## CTSB – Cathepsin B in Bos taurus [P07688]

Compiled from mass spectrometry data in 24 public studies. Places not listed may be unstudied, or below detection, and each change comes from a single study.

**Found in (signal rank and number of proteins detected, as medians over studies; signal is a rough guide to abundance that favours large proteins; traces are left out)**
• rumen wall  no. 33 of 560 (1 study)
• anterior pituitary  no. 180 of 3800 (1 study)
• liver  no. 100 of 720 (1 study)
• myoblasts  no. 440 of 4800 (1 study)
• corpus luteum  no. 320 of 1700 (1 study)
• kidney  no. 570 of 5200 (1 study)
• vitreous humor  no. 300 of 1200 (1 study)
• oocytes  no. 280 of 700 (2 studies, 180 to 380)
• endometrial epithelial cells  no. 440 of 1700 (1 study)
• kefir (microbial community with Bos taurus)  no. 220 of 390 (1 study)
• peripheral blood lymphocytes  no. 490 of 1900 (1 study)
• testis  no. 800 of 4400 (1 study)
• milk  no. 250 of 410 (2 studies, 250 to 260)
• cottage cheese (microbial community with Bos taurus)  no. 330 of 700 (1 study)
• milk (Bos mutus with Bos taurus)  no. 280 of 410 (1 study)
• cumulus cells  no. 730 of 2100 (1 study)
• granulosa cells  no. 1000 of 4100 (1 study)
• submandibular gland  no. 1000 of 3100 (1 study)
• milk somatic cells  no. 750 of 1500 (1 study)
• arcuate nucleus  no. 1300 of 4300 (1 study)
• cerebral cortex  no. 750 of 1200 (1 study)
• Brie cheese (microbial community with Bos taurus)  no. 800 of 1400 (1 study)
• soft palate epithelial cells (Bos taurus with Foot-and-mouth disease virus)  no. 1200 of 2400 (1 study)
• sperm  no. 1100 of 1700 (1 study)
• rumen epithelium  no. 1400 of 3000 (1 study)
• blastocyst  no. 1500 of 2300 (1 study)

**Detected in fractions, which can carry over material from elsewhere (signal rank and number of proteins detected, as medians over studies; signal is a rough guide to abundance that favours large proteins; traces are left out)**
• seminal plasma, extracellular vesicles  no. 400 of 1800 (1 study)

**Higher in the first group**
• estrous cycle day 8-12 vs day 5-7, in corpus luteum of German Fleckvieh dairy cows: 2x (n=8)
• estrous cycle day >18 vs day 13-17 (regression), in corpus luteum of German Fleckvieh dairy cows: 3.9x (n=8)
• conventional differentiation medium vs undifferentiated myoblasts in myoblast medium, in primary bovine myoblast lines derived from skeletal muscle and expanded in culture: 1.4x (n=2)

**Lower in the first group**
• dexamethasone vs none, both with cytokines, in culture medium of knee articular cartilage explants from 1-2-week-old calves: 1.6x (n=3)
• dexamethasone vs none, both with injury plus cytokines, in culture medium of knee articular cartilage explants from 1-2-week-old calves: 2x (n=3)
• pokeweed mitogen (48 h) vs unstimulated, in BNP immune deviant cows, in peripheral blood lymphocytes of cows whose calves had bovine neonatal pancytopenia (immune deviant phenotype): 5.5x (n=2)